== PMT5 Dolichyl-phosphate-mannose--protein mannosyltransferase 5, Saccharomyces cerevisiae ==

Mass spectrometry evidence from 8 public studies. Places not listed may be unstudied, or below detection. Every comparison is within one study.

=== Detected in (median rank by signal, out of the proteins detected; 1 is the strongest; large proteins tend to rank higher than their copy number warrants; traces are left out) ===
cultured cells  no. 2400 of 4000 (4 studies, 1600 to 3100)

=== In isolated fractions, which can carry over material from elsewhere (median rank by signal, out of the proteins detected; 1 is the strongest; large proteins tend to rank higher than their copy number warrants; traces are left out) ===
cultured cells, ER membranes, Rtn1 immunoisolation  no. 300 of 1600 (1 study)
cultured cells, ER membranes, Elo3 immunoisolation  no. 510 of 2100 (1 study)

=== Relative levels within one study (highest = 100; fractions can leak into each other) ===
fractions of cultured cells: ER membranes, Rtn1 immunoisolation 100, carbonate-washed membranes 18, crude membranes 6, whole 3

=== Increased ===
tunicamycin (4 h) vs untreated, in wild-type Saccharomyces cerevisiae cells grown in SCD medium: 8.6-fold (n=4)
8 mM DTT (2 h) vs untreated, in whole-cell homogenate of Saccharomyces cerevisiae (strain SSY122) cells grown in SCD medium: quantified only in DTT (n=3)

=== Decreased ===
strain YSy764 vs wild-type BY4741, both in SC medium, in Saccharomyces cerevisiae cells: 1.7-fold (n=3)

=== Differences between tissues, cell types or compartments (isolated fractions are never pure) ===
Elo3-isolated ER membranes vs whole cell lysate, in Saccharomyces cerevisiae cells expressing Elo3 bait grown in SCD complete medium: 28-fold higher (n=3)
Rtn1-isolated ER membranes vs whole cell lysate, in Saccharomyces cerevisiae cells expressing Rtn1 bait grown in SCD complete medium: 21-fold higher (n=3)